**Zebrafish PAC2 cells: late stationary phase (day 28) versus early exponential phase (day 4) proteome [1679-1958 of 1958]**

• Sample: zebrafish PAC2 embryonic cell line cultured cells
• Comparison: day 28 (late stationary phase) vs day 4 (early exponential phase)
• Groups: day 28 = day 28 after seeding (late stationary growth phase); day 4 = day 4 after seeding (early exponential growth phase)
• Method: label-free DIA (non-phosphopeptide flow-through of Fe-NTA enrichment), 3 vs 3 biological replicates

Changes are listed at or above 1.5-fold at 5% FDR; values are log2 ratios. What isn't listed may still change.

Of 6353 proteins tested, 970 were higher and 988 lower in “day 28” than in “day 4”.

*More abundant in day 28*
• extl3, Exostosin-like 3 [+0.7]
• ano10b, Anoctamin [+0.7]
• edem3, alpha-1,2-Mannosidase [+0.7]
• mt-nd2, NADH-ubiquinone oxidoreductase chain 2 [+0.7]
• dolk, dolichol kinase [+0.7]
• abhd10a, Palmitoyl-protein thioesterase ABHD10, mitochondrial [+0.7]
• zfyve1, Zinc finger FYVE domain-containing protein 1 [+0.7]
• hpcal1, Hippocalcin-like protein 1 [+0.7]
• tfcp2, Alpha-globin transcription factor CP2 isoform X3 [+0.7]
• A0A8M3B230 [+0.7]
• ly75, Lymphocyte antigen 75 [+0.7]
• lpgat1, Acyl-CoA:lysophosphatidylglycerol acyltransferase 1 [+0.7]
• histh1l1, Histone H1 [+0.7]
• si:ch211-132g1.3, Uncharacterized protein si:ch211-132g1.3 isoform X3 [+0.7]
• ak3, GTP:AMP phosphotransferase AK3, mitochondrial [+0.7]
• mlst8, Target of rapamycin complex subunit lst8 [+0.7]
• med15, Mediator of RNA polymerase II transcription subunit 15 [+0.7]
• fahd2a, Fumarylacetoacetate hydrolase domain-containing protein 2A [+0.7]
• stxbp3, Syntaxin-binding protein 3 [+0.7]
• tmtc3, Protein O-mannosyl-transferase TMTC3 [+0.7]
• surf4l, Surfeit locus protein 4 [+0.7]
• pik3ca, Phosphatidylinositol 4,5-bisphosphate 3-kinase catalytic subunit alpha isoform [+0.7]
• A0A8M3B3B0 [+0.7]
• gnsa, N-acetylglucosamine-6-sulfatase [+0.7]
• pgls, 6-phosphogluconolactonase [+0.7]
• map2k2b, Dual specificity mitogen-activated protein kinase kinase 2 [+0.7]
• si:ch211-201o1.1, NACHT, LRR and PYD domains-containing protein 3 [+0.7]
• snx18a, Sorting nexin [+0.7]
• si:dkey-222f2.1, Keratin, type II cytoskeletal 8 isoform X2 [+0.7]
• zmp:0000001167, Protein phosphatase 1 regulatory subunit [+0.7]
• arhgap10, Rho GTPase-activating protein 10 [+0.7]
• fus, RNA-binding protein FUS [+0.7]
• kyat3.2, Kynurenine--oxoglutarate transaminase 3 [+0.7]
• A0A8M2BJF5 [+0.7]
• vapb, VAMP (vesicle-associated membrane protein)-associated protein B and C [+0.7]
• lamtor3, Ragulator complex protein LAMTOR3 [+0.7]
• bco1, Beta,beta-carotene 15,15'-dioxygenase [+0.7]
• nsmaf, Neutral sphingomyelinase (N-SMase) activation-associated factor [+0.7]
• relch, RAB11-binding protein RELCH homolog [+0.7]
• A0A8M6Z8C5 [+0.7]
• jam3b, Junctional adhesion molecule 3B [+0.7]
• prkacbb, cAMP-dependent protein kinase [+0.7]
• ahcy, adenosylhomocysteinase [+0.7]
• plxnb2a.1, Plexin b2a [+0.7]
• slc35d1a, UDP-glucuronic acid/UDP-N-acetylgalactosamine dual transporter [+0.6]
• pdlim4, PDZ and LIM domain protein 4 [+0.6]
• vps16, Vacuolar protein sorting-associated protein 16 homolog [+0.6]
• A0A8N7UR03 [+0.6]
• calua, Calumenin-A [+0.6]
• septin9b, Septin 9b [+0.6]
• b4galt1l, Beta-1,4-galactosyltransferase [+0.6]
• lrrc8c, Leucine-rich repeat-containing 8 VRAC subunit C [+0.6]
• ganaba, Neutral alpha-glucosidase AB [+0.6]
• slc27a1a, Arachidonate--CoA ligase [+0.6]
• nudt19, Acyl-coenzyme A diphosphatase NUDT19 [+0.6]
• zgc:55558, small monomeric GTPase [+0.6]
• zfyve21, Zinc finger FYVE domain-containing protein 21 [+0.6]
• pargl, poly(ADP-ribose) glycohydrolase [+0.6]
• p3h2, procollagen-proline 3-dioxygenase [+0.6]
• pbxip1a, Uncharacterized protein pbxip1a isoform X1 [+0.6]
• ptbp3, Polypyrimidine tract-binding protein 1 [+0.6]
• ephb3b, Ephrin type-B receptor 3 [+0.6]
• bpnt1, 3'(2'),5'-bisphosphate nucleotidase 1 [+0.6]
• calr, Calreticulin [+0.6]
• kdsr, 3-dehydrosphinganine reductase [+0.6]
• atp7a, P-type Cu(+) transporter [+0.6]
• inpp4aa, Inositol polyphosphate-4-phosphatase type I A [+0.6]
• lactb2, Endoribonuclease LACTB2 [+0.6]
• coq9, Ubiquinone biosynthesis protein [+0.6]
• parp3, Poly [ADP-ribose] polymerase [+0.6]
• aldob, Fructose-bisphosphate aldolase B [+0.6]
• calhm2.1, Calcium homeostasis modulator 2 [+0.6]
• macrod1, ADP-ribose glycohydrolase MACROD1 [+0.6]
• ago2, Protein argonaute-2 [+0.6]
• fgfr3, Fibroblast growth factor receptor [+0.6]
• akr1b1.2, aldose reductase [+0.6]
• ppp1r9ala, Neurabin-1 [+0.6]
• ncstn, Nicastrin [+0.6]
• gpaa1, GPI-anchor transamidase component GPAA1 [+0.6]
• stau2, Double-stranded RNA-binding protein Staufen homolog 2 [+0.6]
• runx1, Runt-related transcription factor [+0.6]
• arl8ba, ADP-ribosylation factor-like protein 8B-A [+0.6]
• acadvl, Very long-chain specific acyl-CoA dehydrogenase, mitochondrial [+0.6]
• smg7, Nonsense-mediated mRNA decay factor [+0.6]
• arpin, Arpin [+0.6]
• sdc4, Syndecan 4 [+0.6]
• wapla, Wings apart-like protein homolog [+0.6]
• pdia5, Protein disulfide-isomerase A5 [+0.6]
• zgc:163098, Uncharacterized protein LOC100037380 [+0.6]
• cutc, Copper homeostasis protein cutC homolog [+0.6]
• aldh9a1b, 4-trimethylaminobutyraldehyde dehydrogenase B [+0.6]
• pcyox1l, Prenylcysteine oxidase 1-like isoform X1 [+0.6]
• zfyve16, Zinc finger FYVE domain-containing protein [+0.6]
• park7, Parkinson disease protein 7 homolog [+0.6]
• pgrmc1, Membrane-associated progesterone receptor component 1 [+0.6]
• pkz, Protein kinase-containing Z-DNA-binding domains [+0.6]
• tcea2, Transcription elongation factor [+0.6]
• plpp5, Phosphatidic acid phosphatase type 2 domain containing 1B [+0.6]
• cert1a, Ceramide transfer protein [+0.6]
• A0A8M3AIA9 [+0.6]
• cyp2aa1, Cytochrome P450 2AA1 [+0.6]
• psmf1, Proteasome inhibitor PI31 subunit [+0.6]
• plcxd3, PI-PLC X domain-containing protein 3 [+0.6]
• psme2, Proteasome activator complex subunit 2 [+0.6]
• lrp5, Low density lipoprotein-related protein 6 [+0.6]
• maptb, Microtubule-associated protein [+0.6]
• gipc2, GAIP c-terminus interacting protein 2 [+0.6]
• abi2b, Abl interactor 2b isoform X2 [+0.6]
• npc1, NPC intracellular cholesterol transporter 1 precursor [+0.6]
• dhrsx, Polyprenol dehydrogenase [+0.6]
• erap1a, Aminopeptidase [+0.6]
• calr3a, Calreticulin [+0.6]
• grm7, Metabotropic glutamate receptor 7 [+0.6]
• rab3il1, Guanine nucleotide exchange factor for Rab-3A isoform X1 [+0.6]
• fb82d02, Uncharacterized protein LOC548348 isoform 1 [+0.6]
• CH211-31O18.3-001, Novel protein [+0.6]
• capns1a, Calpain small subunit 1a [+0.6]
• sms, Spermine synthase [+0.6]
• pleca, Plectin [+0.6]
• si:ch211-197h24.6, Si:ch211-197h24.6 [+0.6]
• yif1a, Protein YIF1A [+0.6]
• ccdc134, Coiled-coil domain-containing protein 134 [+0.6]
• preb, Prolactin regulatory element-binding [+0.6]
• npepps, Aminopeptidase [+0.6]
• hdhd2, Haloacid dehalogenase-like hydrolase domain-containing protein 2 [+0.6]
• ypel5, Protein yippee-like [+0.6]
• gnao1a, Guanine nucleotide-binding protein G(o) subunit alpha [+0.6]
• ap2b1, AP complex subunit beta [+0.6]
• sb:cb283, Uncharacterized protein LOC767682 [+0.6]

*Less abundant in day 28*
• prmt3, Protein arginine N-methyltransferase 3 [-0.7]
• A0A8M9PU12 [-0.7]
• ash2l, Set1/Ash2 histone methyltransferase complex subunit ASH2 [-0.7]
• ppih, Peptidyl-prolyl cis-trans isomerase [-0.7]
• polr1b, DNA-directed RNA polymerase I subunit RPA2 [-0.7]
• rtn4b, Reticulon [-0.7]
• mre11a, Double-strand break repair protein [-0.7]
• chd4a, Chromodomain-helicase-DNA-binding protein 4a isoform X2 [-0.7]
• heatr5b, HEAT repeat-containing protein 5B [-0.7]
• ddx3xb, RNA helicase [-0.7]
• mtrex, Exosome RNA helicase MTR4 [-0.7]
• zc3h15, Zinc finger CCCH domain-containing protein 15 [-0.7]
• ddx24, ATP-dependent RNA helicase [-0.7]
• prodha, Proline dehydrogenase [-0.7]
• ppp2r1bb, Protein phosphatase 2 (Formerly 2A), regulatory subunit A, beta isoform [-0.7]
• tdh, L-threonine 3-dehydrogenase, mitochondrial [-0.7]
• thg1l, tRNA(His) guanylyltransferase [-0.7]
• mettl1, tRNA (guanine-N(7)-)-methyltransferase [-0.7]
• psmd12, 26S proteasome non-ATPase regulatory subunit 12 [-0.7]
• rsl1d1, Ribosomal L1 domain-containing protein 1 [-0.7]
• mrpl4, Large ribosomal subunit protein uL4m [-0.7]
• trmt6, tRNA (adenine(58)-N(1))-methyltransferase non-catalytic subunit TRM6 [-0.7]
• ptcd3, Small ribosomal subunit protein mS39 [-0.7]
• ptrh1, peptidyl-tRNA hydrolase [-0.7]
• chd8, Chromodomain-helicase-DNA-binding protein 8 [-0.7]
• cfl2, Cofilin 2 (Muscle) [-0.7]
• ahsa1b, Activator of 90 kDa heat shock protein ATPase homolog 1 [-0.7]
• ola1, Obg-like ATPase 1 [-0.7]
• LOC100333325, Tripartite motif-containing protein 16-like [-0.7]
• A0A8M9Q4Q9 [-0.7]
• ciapin1, Anamorsin [-0.7]
• csde1, Cold shock domain-containing protein E1 [-0.7]
• mrps34, 28S ribosomal protein S34, mitochondrial [-0.7]
• hspd1, 60 kDa heat shock protein, mitochondrial [-0.7]
• tmpob, Thymopoietin b [-0.7]
• ngdn, Neuroguidin [-0.7]
• ppan, Peter pan homolog (Drosophila) [-0.7]
• mta3, Metastasis-associated protein MTA3 isoform X2 [-0.7]
• cdc37, Hsp90 co-chaperone Cdc37 [-0.7]
• lrrfip2, Leucine-rich repeat flightless-interacting protein 2 [-0.7]
• sdf2, Stromal cell-derived factor 2 [-0.7]
• timm50, Mitochondrial import inner membrane translocase subunit TIM50 [-0.7]
• gspt1l, G1 to S phase transition 1 [-0.7]
• clip2, CAP-GLY domain-containing linker protein 2 [-0.7]
• slirp, SRA stem-loop-interacting RNA-binding protein [-0.7]
• dpcd, Protein DPCD [-0.7]
• qtrt2, Queuine tRNA-ribosyltransferase accessory subunit 2 [-0.7]
• parp1, Poly [ADP-ribose] polymerase 1 [-0.7]
• A0A8M3AJL2 [-0.7]
• tnpo2b, Transportin-2 [-0.7]
• rpusd4, Pseudouridylate synthase RPUSD4, mitochondrial [-0.7]
• acat2, Acat2 protein [-0.7]
• ndc1, Nucleoporin NDC1 [-0.7]
• cnn2, Calponin [-0.7]
• mrpl41, Large ribosomal subunit protein mL41 [-0.7]
• mrps11, Small ribosomal subunit protein uS11m [-0.7]
• lrpprc, Leucine-rich PPR motif-containing protein, mitochondrial [-0.7]
• mrps5, Small ribosomal subunit protein uS5m [-0.7]
• yod1, Ubiquitin thioesterase OTU1 [-0.7]
• nhp2, H/ACA ribonucleoprotein complex subunit 2-like protein [-0.7]
• pitrm1, Presequence protease, mitochondrial [-0.7]
• srbd1, S1 RNA-binding domain-containing protein 1 isoform X1 [-0.7]
• kpna6, Importin subunit alpha [-0.7]
• eif4a3, Eukaryotic initiation factor 4A-III [-0.6]
• cebpz, CCAAT/enhancer-binding protein zeta [-0.6]
• hmgb2b, High mobility group protein B2 [-0.6]
• lamp1a, Lysosome-associated membrane glycoprotein 1 [-0.6]
• pnkp, Bifunctional polynucleotide phosphatase/kinase [-0.6]
• hsp90ab1, Heat shock protein HSP 90-beta [-0.6]
• kpnb1, Importin subunit beta-1 [-0.6]
• hagh, Hydroxyacylglutathione hydrolase, mitochondrial [-0.6]
• mfn2, Mitofusin-2 [-0.6]
• pa2g4a, Novel protein similar to human proliferation-associated 2G4 protein (PA2G4) [-0.6]
• pias4a, E3 SUMO-protein ligase PIAS4-A [-0.6]
• cbfb, Core-binding factor subunit beta [-0.6]
• aplp2, Amyloid beta (A4) precursor-like protein 2 [-0.6]
• junba, JunB proto-oncogene, AP-1 transcription factor subunit a isoform X1 [-0.6]
• mrps6, Small ribosomal subunit protein bS6m [-0.6]
• mars1, Methionine--tRNA ligase, cytoplasmic [-0.6]
• mrpl3, Large ribosomal subunit protein uL3m [-0.6]
• upf1, Regulator of nonsense transcripts 1 [-0.6]
• pycr3, Pyrroline-5-carboxylate reductase 3 [-0.6]
• cul1a, Cullin-1 [-0.6]
• rpl7l1, Ribosomal protein L7-like 1 [-0.6]
• paics, Bifunctional phosphoribosylaminoimidazole carboxylase/phosphoribosylaminoimidazole succinocarboxamide synthetase isoform X2 [-0.6]
• acp6, Acid phosphatase 6, lysophosphatidic [-0.6]
• agtpbp1, Cytosolic carboxypeptidase 1 [-0.6]
• acsl3a, long-chain-fatty-acid--CoA ligase [-0.6]
• ankhb, Progressive ankylosis protein homolog B [-0.6]
• mrpl27, Large ribosomal subunit protein bL27m [-0.6]
• cers2b, Ceramide synthase 2 [-0.6]
• fscn1a, Fascin [-0.6]
• A0A8M3AHI6 [-0.6]
• fhit, Bis(5'-adenosyl)-triphosphatase [-0.6]
• arhgap1, Arhgap1 protein [-0.6]
• flncb, Filamin C, gamma b (actin-binding protein 280) [-0.6]
• mrps31, Small ribosomal subunit protein mS31 [-0.6]
• ENSBTAP00000038799 [-0.6]
• pus1, Pseudouridylate synthase 1 homolog [-0.6]
• foxred1, FAD-dependent oxidoreductase domain-containing protein 1 [-0.6]
• fads2, Acyl-CoA 6-desaturase [-0.6]
• efemp2a, EGF-containing fibulin-like extracellular matrix protein 2 [-0.6]
• agtrap, Angiotensin II receptor-associated protein [-0.6]
• LOC100151335, PI-PLC X domain-containing protein 1 isoform X1 [-0.6]
• ostf1, Osteoclast-stimulating factor 1 [-0.6]
• znf277, Zgc:66407 [-0.6]
• hspb8, Heat shock protein beta-8 [-0.6]
• exosc5, Exosome complex component RRP46 [-0.6]
• plekha8, Pleckstrin homology domain-containing family A member 8 [-0.6]
• urb1, Nucleolar pre-ribosomal-associated protein 1 [-0.6]
• ybx1, Y-box-binding protein 1 [-0.6]
• gadd45gip1, Large ribosomal subunit protein mL64 [-0.6]
• usp39, Ubiquitin carboxyl-terminal hydrolase 39 [-0.6]
• carm1, Histone-arginine methyltransferase CARM1 [-0.6]
• ldha, L-lactate dehydrogenase A chain [-0.6]
• umps, Uridine 5'-monophosphate synthase [-0.6]
• ipo13b, Importin-13 [-0.6]
• txnl1, Thioredoxin-like 1 [-0.6]
• nudc, Nuclear migration protein nudC [-0.6]
• supt5h, Transcription elongation factor SPT5 [-0.6]
• A0A8M9QAR3 [-0.6]
• srpra, SRP receptor subunit alpha [-0.6]
• itchb, E3 ubiquitin-protein ligase [-0.6]
• actc1a, Actin alpha cardiac muscle 1a [-0.6]
• mtmr2, Phosphatidylinositol-3,5-bisphosphate 3-phosphatase MTMR2 [-0.6]
• rbm8a, RNA-binding protein 8A [-0.6]
• naa50, N-alpha-acetyltransferase 50 [-0.6]
• tbc1d2, TBC1 domain family member 2A [-0.6]
• supt6h, Transcription elongation factor SPT6 [-0.6]
• got2b, Aspartate aminotransferase [-0.6]
• nsun2, tRNA (cytosine(34)-C(5))-methyltransferase [-0.6]
• mrps22, 28S ribosomal protein S22, mitochondrial [-0.6]
• wdr3, WD repeat-containing protein 3 [-0.6]
• khdc4, KH homology domain-containing protein 4 [-0.6]
• acp1, Low molecular weight phosphotyrosine protein phosphatase [-0.6]
• A0A8M2B3F0 [-0.6]
• pik3cb, phosphatidylinositol-4,5-bisphosphate 3-kinase [-0.6]
• A0A8M9QDF7 [-0.6]
• A0A8M9PUD8 [-0.6]
• ythdf2, YTH domain-containing family protein 2 [-0.6]
• eif5, Eukaryotic translation initiation factor 5 [-0.6]
• pisd, Phosphatidylserine decarboxylase proenzyme, mitochondrial [-0.6]
• mtpap, Mitochondrial poly(A) polymerase [-0.6]
• si:ch211-105d11.2, Uncharacterized protein C18orf19 homolog A [-0.6]
• sart1, Spliceosome-associated factor 1, recruiter of U4/U6.U5 tri-snRNP [-0.6]
• gtpbp1, GTP-binding protein 1 [-0.6]
• nudcd3, NudC domain-containing protein 3 [-0.6]
• farsa, Phenylalanine--tRNA ligase alpha subunit [-0.6]
• prmt5, Protein arginine N-methyltransferase 5 [-0.6]
• chkb, Ethanolamine kinase [-0.6]
• lsm12b, Protein LSM12 homolog B [-0.6]